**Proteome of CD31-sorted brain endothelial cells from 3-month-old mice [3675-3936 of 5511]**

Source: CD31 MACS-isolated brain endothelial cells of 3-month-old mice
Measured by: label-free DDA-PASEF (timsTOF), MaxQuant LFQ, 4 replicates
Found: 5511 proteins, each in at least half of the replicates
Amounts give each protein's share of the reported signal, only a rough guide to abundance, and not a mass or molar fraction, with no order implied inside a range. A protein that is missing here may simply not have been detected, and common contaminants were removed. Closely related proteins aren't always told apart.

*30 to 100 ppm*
Agap1 (Arf-GAP with GTPase, ANK repeat and PH domain-containing protein 1); Apbb2 (Amyloid beta precursor protein binding family B member 2); Arid1a (AT-rich interactive domain-containing protein 1A); Arpc5l (Actin-related protein 2/3 complex subunit 5-like protein); Bin2 (Bridging integrator 2); Brcc3 (Lys-63-specific deubiquitinase BRCC36); Cfap418 (Cilia- and flagella-associated protein 418); Cog4 (Conserved oligomeric Golgi complex subunit 4); Dcaf7 (DDB1- and CUL4-associated factor 7); Eif2b4 (Translation initiation factor eIF2B subunit delta); Elp1 (Elongator complex protein 1); Ergic2 (Endoplasmic reticulum-Golgi intermediate compartment protein 2); Exosc7 (Exosome complex exonuclease RRP42); Fads1 (Acyl-CoA (8-3)-desaturase).
Fam98a (Protein FAM98A); Fbxo2 (F-box only protein 2); Fkbp5 (Peptidyl-prolyl cis-trans isomerase FKBP5); Gmeb2 (Glucocorticoid modulatory element-binding protein 2); Itgb8 (Integrin beta-8); Man1a2 (Mannosyl-oligosaccharide 1,2-alpha-mannosidase IB); Map1lc3b (Microtubule-associated protein 1 light chain 3 beta); Mri1 (Methylthioribose-1-phosphate isomerase); Mrpl45 (Large ribosomal subunit protein mL45); Mrps6 (Small ribosomal subunit protein bS6m); Mrps7 (Small ribosomal subunit protein uS7m); Msrb2 (Methionine-R-sulfoxide reductase B2, mitochondrial); Naa15 (N-alpha-acetyltransferase 15, NatA auxiliary subunit); Nav1 (Neuron navigator 1).
Paip2 (Polyadenylate-binding protein-interacting protein 2); Pak4 (Serine/threonine-protein kinase PAK 4); Pdk1 ([Pyruvate dehydrogenase (acetyl-transferring)] kinase isozyme 1, mitochondrial); Pdxdc1 (Pyridoxal-dependent decarboxylase domain-containing protein 1); Pla2g4a (Cytosolic phospholipase A2); Pogz (Pogo transposable element with ZNF domain); Ppp1r18 (Phostensin); Ring1 (E3 ubiquitin-protein ligase RING1); Scyl1 (N-terminal kinase-like protein); Selenoo (Protein adenylyltransferase SelO, mitochondrial); Srpk1 (SRSF protein kinase 1); Tgtp1/Tgtp2 (T-cell-specific guanine nucleotide triphosphate-binding protein 1); Tnpo3 (Transportin-3); Tp53bp1 (TP53-binding protein 1).
Wls (Protein wntless homolog); Zc3hav1 (Zinc finger CCCH-type antiviral protein 1).

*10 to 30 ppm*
Abcd1 (ATP-binding cassette sub-family D member 1); Acsf3 (Malonate--CoA ligase ACSF3, mitochondrial); Adam15 (Disintegrin and metalloproteinase domain-containing protein 15); Agfg2 (Arf-GAP domain and FG repeat-containing protein 2); Akr1e2 (1,5-anhydro-D-fructose reductase); Akt1 (RAC-alpha serine/threonine-protein kinase); Amfr (E3 ubiquitin-protein ligase AMFR); Ankle2 (Ankyrin repeat and LEM domain-containing protein 2); Arf2 (ADP-ribosylation factor 2); Arfgap3 (ADP-ribosylation factor GTPase-activating protein 3); Arhgap29 (Rho GTPase-activating protein 29); Arvcf (Splicing regulator ARVCF); Atp11a (Phospholipid-transporting ATPase IH); Atxn7l3b (Ataxin-7-like protein 3B); Bbs1 (BBSome complex member BBS1); Bcar1 (Breast cancer anti-estrogen resistance protein 1); C1qa (Complement C1q subcomponent subunit A); C2cd2 (C2 domain-containing protein 2); Cacna2d1 (Voltage-dependent calcium channel subunit alpha-2/delta-1); Camlg (Guided entry of tail-anchored proteins factor CAMLG); Casp8 (Caspase-8); Ccdc51 (Mitochondrial potassium channel); Ccdc9 (Coiled-coil domain-containing protein 9).
Cdc42bpa (Serine/threonine-protein kinase MRCK alpha); Cemip2 (Cell surface hyaluronidase); Cend1 (Cell cycle exit and neuronal differentiation protein 1); Chkb (Choline/ethanolamine kinase); Clcn3 (H(+)/Cl(-) exchange transporter 3); Clns1a (Methylosome subunit pICln); Clpb (Mitochondrial disaggregase); Cog3 (Conserved oligomeric Golgi complex subunit 3); Cog5 (Conserved oligomeric Golgi complex subunit 5); Cog7 (Conserved oligomeric Golgi complex subunit 7); Commd10 (COMM domain-containing protein 10); Copz2 (Coatomer subunit zeta-2); Cplx2 (Complexin-2); Cpped1 (Serine/threonine-protein phosphatase CPPED1); Creg1 (Protein CREG1); Ctdsp1 (Carboxy-terminal domain RNA polymerase II polypeptide A small phosphatase 1); Ctps2 (CTP synthase 2); Ctss (Cathepsin S); Cwc15 (Spliceosome-associated protein CWC15 homolog); Cx3cl1 (Fractalkine); Dao (D-amino-acid oxidase); Dapk3 (Death-associated protein kinase 3); Dcun1d3 (DCN1-like protein 3).
Ddx50 (ATP-dependent RNA helicase DDX50); Dennd10 (DENN domain-containing protein 10); Dnajb2 (DnaJ homolog subfamily B member 2); Dnajc16 (DnaJ homolog subfamily C member 16); Dnttip1 (Deoxynucleotidyltransferase terminal-interacting protein 1); Dpp6 (A-type potassium channel modulatory protein DPP6); Ebag9 (Receptor-binding cancer antigen expressed on SiSo cells); Eefsec (Selenocysteine-specific elongation factor); Eif2d (Eukaryotic translation initiation factor 2D); Enpp1 (Ectonucleotide pyrophosphatase/phosphodiesterase family member 1); Entpd2 (Ectonucleoside triphosphate diphosphohydrolase 2); Ep400 (E1A-binding protein p400); Ephb4 (Ephrin type-B receptor 4); Exosc1 (Exosome complex component CSL4); Fam114a2 (Protein FAM114A2); Fam50a (Protein FAM50A); Fbxo3 (F-box only protein 3); Ganc (Neutral alpha-glucosidase C); Gpaa1 (GPI-anchor transamidase component GPAA1); Gprc5b (G-protein coupled receptor family C group 5 member B); Gtf3c2 (General transcription factor 3C polypeptide 2); Gtf3c3 (General transcription factor IIIC, polypeptide 3); Gtf3c5 (General transcription factor 3C polypeptide 5).
Hars2 (Histidine--tRNA ligase, mitochondrial); Heatr5b (HEAT repeat-containing protein 5B); Hnmt (Histamine N-methyltransferase); Hp (Haptoglobin); Iba57 (Iron-sulfur cluster assembly factor IBA57, mitochondrial); Ift122 (Intraflagellar transport protein 122 homolog); Il6st (Interleukin-6 receptor subunit beta); IntS13 (Integrator complex subunit 13); Ints3 (Integrator complex subunit 3); Ints4 (Integrator complex subunit 4); Ints7 (Integrator complex subunit 7); Iqgap2 (Ras GTPase-activating-like protein IQGAP2); Kat7 (Histone acetyltransferase KAT7); Kcmf1 (E3 ubiquitin-protein ligase KCMF1); Kiaa1671 (Uncharacterized protein KIAA1671); Kyat1 (Kynurenine--oxoglutarate transaminase 1); Larp1 (La-related protein 1); Larp7 (La-related protein 7); Las1l (Ribosomal biogenesis protein LAS1L); Limd2 (LIM domain-containing protein 2); Lman2l (VIP36-like protein); Lmod1 (Leiomodin-1); Lnpk (Endoplasmic reticulum junction formation protein lunapark).
Lrrfip2 (Leucine-rich repeat flightless-interacting protein 2); Lsm12 (Protein LSM12); Man2a1 (Alpha-mannosidase 2); Manba (Beta-mannosidase); Map2k3 (Dual specificity mitogen-activated protein kinase kinase 3); Map2k6 (Dual specificity mitogen-activated protein kinase kinase 6); Mark3 (MAP/microtubule affinity-regulating kinase 3); Mars1 (Methionine--tRNA ligase, cytoplasmic); Mcm3ap (Germinal-center associated nuclear protein); Mertk (Tyrosine-protein kinase Mer); Mindy2 (Ubiquitin carboxyl-terminal hydrolase MINDY-2); Mov10 (Putative helicase MOV-10); Mphosph8 (M-phase phosphoprotein 8); Mrpl1 (Large ribosomal subunit protein uL1m); Mrpl32 (Large ribosomal subunit protein bL32m); Mrpl50 (Large ribosomal subunit protein mL50); Mrps16 (Small ribosomal subunit protein bS16m); Mrps22 (Small ribosomal subunit protein mS22); Mtrfr (Mitochondrial translation release factor in rescue); Mtss1 (Protein MTSS 1); Naa25 (N-alpha-acetyltransferase 25, NatB auxiliary subunit); Nat10 (RNA cytidine acetyltransferase); Nckap1l (Nck-associated protein 1-like).
Ngly1 (Peptide-N(4)-(N-acetyl-beta-glucosaminyl)asparagine amidase); Nipbl (Nipped-B-like protein); Nipsnap3b (Protein NipSnap homolog 3B); Nkiras2 (NF-kappa-B inhibitor-interacting Ras-like protein 2); Nop16 (Nucleolar protein 16); Nt5dc1 (5'-nucleotidase domain-containing protein 1); Nudt5 (ADP-sugar pyrophosphatase); Nufip2 (FMR1-interacting protein NUFIP2); Osgep (tRNA N6-adenosine threonylcarbamoyltransferase); Padi2 (Protein-arginine deiminase type-2); Pawr (PRKC apoptosis WT1 regulator protein); Pde6d (Retinal rod rhodopsin-sensitive cGMP 3',5'-cyclic phosphodiesterase subunit delta); Pdp1 ([Pyruvate dehydrogenase [acetyl-transferring]]-phosphatase 1, mitochondrial); Pgam5 (Serine/threonine-protein phosphatase PGAM5, mitochondrial); Pgap1 (GPI inositol-deacylase); Pin4 (Peptidyl-prolyl cis-trans isomerase NIMA-interacting 4); Pitpnm1 (Membrane-associated phosphatidylinositol transfer protein 1); Plekhm2 (Pleckstrin homology domain-containing family M member 2); Pom121 (Nuclear envelope pore membrane protein POM 121); Pomgnt2 (Protein O-linked-mannose beta-1,4-N-acetylglucosaminyltransferase 2); Ppp1r10 (Serine/threonine-protein phosphatase 1 regulatory subunit 10); Ppp2r2d (Serine/threonine-protein phosphatase 2A 55 kDa regulatory subunit B delta isoform); Pptc7 (Protein phosphatase PTC7 homolog).
Prkab1 (5'-AMP-activated protein kinase subunit beta-1); Prkca (Protein kinase C alpha type); Prmt5 (Protein arginine N-methyltransferase 5); Prr14 (Proline-rich protein 14); Pten (Phosphatidylinositol 3,4,5-trisphosphate 3-phosphatase and dual-specificity protein phosphatase PTEN); Q9CWU4 (UPF0690 protein C1orf52 homolog); Qrsl1 (Glutamyl-tRNA(Gln) amidotransferase subunit A, mitochondrial); Rab2b (Ras-related protein Rab-2B); Rapgef1 (CRK SH3-binding GNRP); Rapgef4 (Rap guanine nucleotide exchange factor 4); Rars2 (Probable arginine--tRNA ligase, mitochondrial); Rbm12 (RNA-binding protein 12); Rgs3 (Regulator of G-protein signaling 3); Rhbdd2 (Rhomboid domain-containing protein 2); Rimoc1 (RAB7A-interacting MON1-CCZ1 complex subunit 1); Rnf20 (E3 ubiquitin-protein ligase BRE1A); Rpa1 (Replication protein A 70 kDa DNA-binding subunit); Rprd1a (Regulation of nuclear pre-mRNA domain-containing protein 1A); Rprd2 (Regulation of nuclear pre-mRNA domain-containing protein 2); Rrm1 (Ribonucleoside-diphosphate reductase large subunit); Rrm2b (Ribonucleoside-diphosphate reductase subunit M2 B); Rsf1 (Remodeling and spacing factor 1); Rufy3 (Protein RUFY3).
Sars2 (Serine--tRNA ligase, mitochondrial); Sbf2 (Myotubularin-related protein 13); Scfd2 (Sec1 family domain-containing protein 2); Scrib (Protein scribble homolog); Scrn3 (Secernin-3); Sec11c (Signal peptidase complex catalytic subunit SEC11C); Selenon (Selenoprotein N); Sez6l2 (Seizure 6-like protein 2); Sipa1 (Signal-induced proliferation-associated protein 1); Skic2 (Superkiller complex protein 2); Slc25a35 (Solute carrier family 25 member 35); Slc35f2 (Solute carrier family 35 member F2); Slc4a1 (Band 3 anion transport protein); Slc5a5 (Sodium/iodide cotransporter); Slc6a13 (Sodium- and chloride-dependent GABA transporter 2); Snrk (SNF-related serine/threonine-protein kinase); Snx4 (Sorting nexin-4); Stambp (STAM-binding protein); Stk3 (Serine/threonine-protein kinase 3); Syf2 (Pre-mRNA-splicing factor SYF2); Synrg (Synergin gamma); Syt1 (Synaptotagmin-1); Syt2 (Synaptotagmin-2).
Tapt1 (Transmembrane anterior posterior transformation protein 1); Tcaf2 (TRPM8 channel-associated factor 2); Tes (Testin); Tfip11 (Tuftelin-interacting protein 11); Thoc3 (THO complex subunit 3); Tmem126a (Transmembrane protein 126A); Tmem260 (Protein O-mannosyl-transferase TMEM260); Tmlhe (Trimethyllysine dioxygenase, mitochondrial); Tnpo2 (Transportin-2); Tp53bp2 (Apoptosis-stimulating of p53 protein 2); Tram1 (Translocating chain-associated membrane protein 1); Trim16 (Tripartite motif-containing protein 16); Trip11 (Thyroid hormone receptor interactor 11); Trpv2 (Transient receptor potential cation channel subfamily V member 2); Tusc3 (Dolichyl-diphosphooligosaccharide--protein glycosyltransferase subunit TUSC3); Txnl4a (Thioredoxin-like protein 4A); Ube2g2 (Ubiquitin-conjugating enzyme E2 G2); Ube2h (Ubiquitin-conjugating enzyme E2 H); Ube2o ((E3-independent) E2 ubiquitin-conjugating enzyme UBE2O); Ube2z (Ubiquitin-conjugating enzyme E2 Z); Ube3a (Ubiquitin-protein ligase E3A); Ube3b (Ubiquitin-protein ligase E3B); Ublcp1 (Ubiquitin-like domain-containing CTD phosphatase 1).
Ubxn7 (UBX domain-containing protein 7); Use1 (Vesicle transport protein USE1); Usp6nl (USP6 N-terminal-like protein); Vps16 (Vacuolar protein sorting-associated protein 16 homolog); Vps52 (Vacuolar protein sorting-associated protein 52 homolog); Vrk3 (Serine/threonine-protein kinase VRK3); Wdr18 (WD repeat-containing protein 18); Xpot (Exportin-T); Xxylt1 (Xyloside xylosyltransferase 1); Zc3h11a (Zinc finger CCCH domain-containing protein 11A); Zc3h15 (Zinc finger CCCH domain-containing protein 15).